Title: Oryza sativa Probable 6-phosphogluconolactonase 3, chloroplastic (Os08g0547100)

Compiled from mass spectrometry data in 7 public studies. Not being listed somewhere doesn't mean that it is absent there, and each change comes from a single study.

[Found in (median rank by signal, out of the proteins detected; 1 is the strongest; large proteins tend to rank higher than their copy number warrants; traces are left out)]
- leaf [rank 1500 of 7500 (5 studies, 960 to 5200)]
- leaf (Oryza sativa with Magnaporthe oryzae) [rank 1200 of 2300 (1 study)]
- seed [rank 2100 of 6000 (1 study)]
- anther [rank 1200 of 1700 (1 study)]
- shoot [rank 2300 of 4300 (1 study)]
- shoot (Oryza sativa with Rhizoctonia solani) [rank 2300 of 4300 (1 study)]

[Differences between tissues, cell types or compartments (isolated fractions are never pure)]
- seed vs leaf [Oryza sativa]: 1.5-fold lower (n=3)